Arl4c, ADP-ribosylation factor-like protein 4C in Mus musculus [P61208]

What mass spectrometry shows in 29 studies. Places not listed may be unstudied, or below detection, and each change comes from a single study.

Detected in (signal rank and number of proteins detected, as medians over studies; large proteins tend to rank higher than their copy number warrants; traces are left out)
spinal cord neural stem cells; #2300 of 5400 (1 study)
cortical neurons; #2800 of 7300 (2 studies, 2300 to 3300)
Hepa 1-6 cells; #3400 of 7800 (1 study)
J774A.1 cells; #3800 of 5900 (1 study)
microglia; #3900 of 6300 (1 study)
cytotoxic T cells; #4000 of 6300 (2 studies, 3800 to 4300)
C2C12 cells; #4500 of 7200 (1 study)
E0771 cells; #4100 of 6000 (1 study)
bone marrow-derived macrophages; #4700 of 7100 (2 studies, 4100 to 5300)
IMG microglial cells; #5100 of 8300 (1 study)
primary neurons; #5400 of 9200 (1 study)
brain; #5200 of 8300 (3 studies, 4400 to 5600)
embryonic fibroblasts; #5500 of 8900 (2 studies, 5200 to 5900)
hepatoma cells; #5900 of 8600 (1 study)

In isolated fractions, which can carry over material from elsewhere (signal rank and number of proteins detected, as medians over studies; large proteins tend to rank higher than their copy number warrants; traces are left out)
brain and spinal cord, myelin; #850 of 4400 (1 study)

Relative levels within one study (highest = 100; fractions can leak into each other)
fractions of 4T1 cells: small extracellular vesicles 100, blebbisomes 19, motile vesicles 12, large extracellular vesicles 11, down to 2800 g pellet 2

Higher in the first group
48 h of epiblast-like cell induction vs untreated, in mouse embryonic stem cells (E14TG2a) differentiated towards epiblast-like cells: quantified only in 48 h (n=4)
72 h of epiblast-like cell induction vs untreated, in mouse embryonic stem cells (E14TG2a) differentiated towards epiblast-like cells: quantified only in 72 h (n=4)
Ctu1 knockout vs control, both with 50 nM rapamycin, in mouse EPP2 pancreatic cancer cells with doxycycline-induced Cas9: 1.6-fold (n=5)
50 nM rapamycin (40 h) vs DMSO in Ctu1 knockout cells, in mouse EPP2 pancreatic cancer cells with doxycycline-induced Cas9: 1.5-fold (n=5)
interleukin-4 (24 h) vs untreated, in Kdm5b knockout cells, in immortalized adult-derived mouse microglial (IMG) cells: 1.6-fold (n=3)
IgE and IL-33 vs untreated, in cultured primary mouse mast cells: 3.3-fold (n=4)
IL-4 and IL-33 vs untreated, in cultured primary mouse mast cells: 1.8-fold (n=4)
IgE, IL-4 and IL-33 vs untreated, in cultured primary mouse mast cells: 1.9-fold (n=4)

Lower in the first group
methyl beta-cyclodextrin (24 h) vs vehicle, in membrane fraction of bone marrow cells from INR leukemic mice cultured ex vivo: 1.7-fold (n=3)
Usp30 knockout vs wild type, IL-2 maintained, in in vitro activated cytotoxic T lymphocytes from mouse, maintained in IL-2: 3-fold (n=4)
Usp30 knockout vs wild type, both restimulated with anti-CD3 for 4.5 h, in in vitro activated cytotoxic T lymphocytes from mouse, maintained in IL-2: 2.1-fold (n=4)
4.5 h anti-CD3 restimulation vs IL-2 only, wild type, in in vitro activated cytotoxic T lymphocytes from mouse, maintained in IL-2: 2.4-fold (n=4)
cycloheximide vs none, during 4.5 h anti-CD3 restimulation, wild type, in in vitro activated cytotoxic T lymphocytes from mouse, maintained in IL-2: 1.9-fold (n=4)
anti-CD3 restimulation (4.5 h) vs IL-2 maintained unstimulated, both untreated, in mouse cytotoxic T lymphocytes (CD8+ effector T cells) expanded in culture: 3.4-fold (n=4)
actinomycin D (4 h) vs DMSO in unstimulated cells, in in vitro-differentiated OT-I effector cytotoxic T lymphocytes from mouse splenocytes: 8.2-fold (n=4)
6-AN/Cys@ZIF-8 (24 h) vs untreated, in mouse Hepa1-6 hepatoma cells: 1.9-fold (n=4)
LPS (24 h) vs untreated, in wild type cells, in immortalized adult-derived mouse microglial (IMG) cells: 3.8-fold (n=3)
LPS (24 h) vs untreated, in Kdm5b knockout cells, in immortalized adult-derived mouse microglial (IMG) cells: 4-fold (n=3)
Neisseria OMVs (50 µg/mL, 24 h) vs PBS, in mouse macrophages in culture: 26-fold (n=3)

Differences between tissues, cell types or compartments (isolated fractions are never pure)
MoVes vs small EVs, in extracellular vesicles from mouse 4T1 breast cancer cells: 6.9-fold lower (n=3)